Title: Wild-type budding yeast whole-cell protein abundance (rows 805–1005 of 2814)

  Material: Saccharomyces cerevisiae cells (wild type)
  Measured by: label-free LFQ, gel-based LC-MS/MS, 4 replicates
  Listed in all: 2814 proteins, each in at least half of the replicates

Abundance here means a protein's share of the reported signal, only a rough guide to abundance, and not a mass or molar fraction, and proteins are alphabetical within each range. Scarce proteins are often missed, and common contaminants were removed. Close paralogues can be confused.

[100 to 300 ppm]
gene name	protein name
ARC18	Actin-related protein 2/3 complex subunit 3
CAP2	F-actin-capping protein subunit beta
CKA2	Casein kinase II subunit alpha'
CUB1	Cu(2+) suppressing and bleomycin sensitive protein 1
GLC7	Serine/threonine-protein phosphatase PP1-2
GLO2	Hydroxyacylglutathione hydrolase, cytoplasmic isozyme
GSY2	Glycogen [starch] synthase isoform 2
LHS1	Heat shock protein 70 homolog LHS1
MNN5	Alpha-1,2-mannosyltransferase MNN5
MSC1	Meiotic sister chromatid recombination protein 1
NAN1	NET1-associated nuclear protein 1
OSH7	Oxysterol-binding protein homolog 7
PAN6	Pantoate--beta-alanine ligase
PMU1	Probable phosphoglycerate mutase PMU1
PRO1	Glutamate 5-kinase
PRS4	Ribose-phosphate pyrophosphokinase 4
PUT2	Delta-1-pyrroline-5-carboxylate dehydrogenase, mitochondrial
RPB11	DNA-directed RNA polymerase II subunit RPB11
SRP68	Signal recognition particle subunit SRP68
SSD1	Protein SSD1
SSH1	Sec sixty-one protein homolog
STO1	Nuclear cap-binding protein complex subunit 1
TPM1	Tropomyosin-1
TY1B-BL	Transposon Ty1-BL Gag-Pol polyprotein
VPS13	Intermembrane lipid transfer protein VPS13
VPS72	Vacuolar protein sorting-associated protein 72
ZTA1	Probable quinone oxidoreductase

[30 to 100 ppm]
gene	description
ACH1	Acetyl-CoA hydrolase
AIM17	Probable oxidoreductase AIM17
AIM2	Protein AIM2
AIM29	Altered inheritance rate of mitochondria protein 29
ALD2	Aldehyde dehydrogenase [NAD(P)+] 1
AOS1	DNA damage tolerance protein RHC31
ARD1	N-terminal acetyltransferase A complex catalytic subunit ARD1
ARO9	Aromatic amino acid aminotransferase 2
ATP17	ATP synthase subunit f, mitochondrial
BMS1	Ribosome biogenesis protein BMS1
BPL1	Biotin--protein ligase
CAF20	Cap-associated protein CAF20
CAP1	F-actin-capping protein subunit alpha
CDC21	Thymidylate synthase
CDC39	General negative regulator of transcription subunit 1
CDC53	Cell division control protein 53
CNS1	Hsp70/Hsp90 co-chaperone CNS1
CPR5	Peptidyl-prolyl cis-trans isomerase D
CRP1	Cruciform DNA-recognizing protein 1
CSE1	Importin alpha re-exporter
CSR1	Phosphatidylinositol transfer protein CSR1
CTR9	RNA polymerase-associated protein CTR9
DBP3	ATP-dependent RNA helicase DBP3
DBP9	ATP-dependent RNA helicase DBP9
DCP2	m7GpppN-mRNA hydrolase
DIM1	Dimethyladenosine transferase
DIS3	Exosome complex exonuclease DIS3
DOA1	Protein DOA1
DPH5	Diphthine methyl ester synthase
DRE2	Fe-S cluster assembly protein DRE2
EBP2	rRNA-processing protein EBP2
ECM1	Shuttling pre-60S factor ECM1
ECM29	Proteasome component ECM29
EFM5	Protein-lysine N-methyltransferase EFM5
EHT1	Medium-chain fatty acid ethyl ester synthase/esterase 2
EIS1	Eisosome protein 1
ELP2	Elongator complex protein 2
EMC1	ER membrane protein complex subunit 1
EMG1	Ribosomal RNA small subunit methyltransferase NEP1
EMI2	Putative glucokinase-2
EMP47	Protein EMP47
EMP70	Transmembrane 9 superfamily member 1
EMW1	Essential for maintenance of the cell wall protein 1
EPS1	ER-retained PMA1-suppressing protein 1
ERG12	Mevalonate kinase
ERO1	Endoplasmic oxidoreductin-1
ESS1	Peptidyl-prolyl cis-trans isomerase ESS1
ETR1	Enoyl-[acyl-carrier-protein] reductase, mitochondrial
FES1	Hsp70 nucleotide exchange factor FES1
FRE1	Ferric/cupric reductase transmembrane component 1
GCD2	Translation initiation factor eIF2B subunit delta
GCD6	Translation initiation factor eIF2B subunit epsilon
GCV3	Glycine cleavage system H protein, mitochondrial
GCY1	Glycerol 2-dehydrogenase (NADP(+))
GET4	Golgi to ER traffic protein 4
GIS2	Zinc finger protein GIS2
GLO1	Glyoxalase I
GPH1	Glycogen phosphorylase
GRE2	NADPH-dependent methylglyoxal reductase GRE2
GSH1	Glutamate--cysteine ligase
HAM1	Inosine triphosphate pyrophosphatase
HEK2	Heterogeneous nuclear rnp K-like protein 2
HEM12	Uroporphyrinogen decarboxylase
HGH1	Protein HGH1
HHO1	Histone H1
HIS6	1-(5-phosphoribosyl)-5-[(5-phosphoribosylamino)methylideneamino] imidazole-4-carboxamide isomerase
HMG1	3-hydroxy-3-methylglutaryl-coenzyme A reductase 1
HSP42	Heat shock protein 42
INP53	Polyphosphatidylinositol phosphatase INP53
IRC24	Benzil reductase ((S)-benzoin forming) IRC24
ISW1	ISWI chromatin-remodeling complex ATPase ISW1
KRE33	RNA cytidine acetyltransferase
KRR1	KRR1 small subunit processome component
KTR3	Probable mannosyltransferase KTR3
LCB2	Serine palmitoyltransferase 2
LHP1	La protein homolog
LSB1	LAS seventeen-binding protein 1
LYS21	Homocitrate synthase, mitochondrial
MAK21	Ribosome biogenesis protein MAK21
MCM3	DNA replication licensing factor MCM3
MDJ1	DnaJ homolog 1, mitochondrial
MNN11	Probable alpha-1,6-mannosyltransferase MNN11
MNN9	Mannan polymerase complexes subunit MNN9
MRD1	Multiple RNA-binding domain-containing protein 1
MRP8	Uncharacterized protein MRP8
NAB2	Nuclear polyadenylated RNA-binding protein NAB2
NAS6	Probable 26S proteasome regulatory subunit p28
NHP2	H/ACA ribonucleoprotein complex subunit NHP2
NIP7	60S ribosome subunit biogenesis protein NIP7
NOP4	Nucleolar protein 4
NPC2	Phosphatidylglycerol/phosphatidylinositol transfer protein
NSA2	Ribosome biogenesis protein NSA2
NUM1	Nuclear migration protein NUM1
NUP145	Nucleoporin NUP145
NUP57	Nucleoporin NUP57
NUP60	Nucleoporin NUP60
OM45	Mitochondrial outer membrane protein OM45
PAN1	Actin cytoskeleton-regulatory complex protein PAN1
PAT1	Deadenylation-dependent mRNA-decapping factor PAT1
PBY1	Probable tubulin--tyrosine ligase PBY1
PFY1	Profilin
PHB1	Prohibitin-1
PHO81	Phosphate system positive regulatory protein PHO81
PMT1	Dolichyl-phosphate-mannose--protein mannosyltransferase 1
PNO1	Pre-rRNA-processing protein PNO1
PPX1	Polyphosphatase
PRM15	Phosphoribomutase
PRX1	Peroxiredoxin PRX1, mitochondrial
PSG1	PMA1 stabilization in the Golgi protein 1
PSY2	Serine/threonine-protein phosphatase 4 regulatory subunit 3
PTC2	Protein phosphatase 2C homolog 2
PTC3	Protein phosphatase 2C homolog 3
PUS4	tRNA pseudouridine synthase 4
RAT1	5'-3' exoribonuclease 2
RBG2	Ribosome-interacting GTPase 2
REB1	DNA-binding protein REB1
RET1	DNA-directed RNA polymerase III subunit RPC2
RHO3	GTP-binding protein RHO3
RIB3	3,4-dihydroxy-2-butanone 4-phosphate synthase
RIX1	Pre-rRNA-processing protein RIX1
RIX7	Ribosome biogenesis ATPase RIX7
RPA49	DNA-directed RNA polymerase I subunit RPA49
RPB10	DNA-directed RNA polymerases I, II, and III subunit RPABC5
RPB4	DNA-directed RNA polymerase II subunit RPB4
RPB8	DNA-directed RNA polymerases I, II, and III subunit RPABC3
RPN10	26S proteasome regulatory subunit RPN10
RPT3	26S proteasome regulatory subunit 6B homolog
RQC2	Ribosome quality control complex subunit 2
RSC8	Chromatin structure-remodeling complex protein RSC8
RTF1	RNA polymerase-associated protein RTF1
SDA1	Protein SDA1
SDS22	Protein phosphatase 1 regulatory subunit SDS22
SEC62	Translocation protein SEC62
SHB17	Sedoheptulose 1,7-bisphosphatase
SKI8	Antiviral protein SKI8
SLA1	Actin cytoskeleton-regulatory complex protein SLA1
SLC1	1-acyl-sn-glycerol-3-phosphate acyltransferase
SLY1	Protein SLY1
SMI1	Cell wall assembly regulator SMI1
SPE2	S-adenosylmethionine decarboxylase proenzyme
SPN1	Transcription factor SPN1
SRP101	Signal recognition particle receptor subunit alpha homolog
SRP54	Signal recognition particle subunit SRP54
SSE2	Heat shock protein homolog SSE2
SSO1	Protein SSO1
SUR2	Sphingolipid C4-hydroxylase SUR2
TAN1	tRNA acetyltransferase TAN1
TCB1	Tricalbin-1
TCB2	Tricalbin-2
TDA3	Putative oxidoreductase TDA3
TMA20	Translation machinery-associated protein 20
TOM71	Protein TOM71
TOP2	DNA topoisomerase 2
TRL1	tRNA ligase
TRM112	Multifunctional methyltransferase subunit TRM112
TRM5	tRNA (guanine(37)-N(1))-methyltransferase
TRP4	Anthranilate phosphoribosyltransferase
TSR1	Ribosome biogenesis protein TSR1
UBC1	Ubiquitin-conjugating enzyme E2 1
UBP2	Ubiquitin carboxyl-terminal hydrolase 2
UFD2	E4 ubiquitin-protein ligase UFD2
USO1	Intracellular protein transport protein USO1
UTP20	U3 small nucleolar RNA-associated protein 20
UTR4	Enolase-phosphatase E1
VMA6	V-type proton ATPase subunit d
WBP1	Dolichyl-diphosphooligosaccharide--protein glycosyltransferase subunit WBP1
YAR1	Ankyrin repeat-containing protein YAR1
YCF1	Metal resistance protein YCF1
YGR130C	Uncharacterized protein YGR130C
YGR210C	Uncharacterized GTP-binding protein YGR210C
YHM2	Citrate/oxoglutarate carrier protein
YKT6	Synaptobrevin homolog YKT6
YMR31	Alpha-ketoglutarate dehydrogenase subunit 4, mitochondrial
YPD1	Phosphorelay intermediate protein YPD1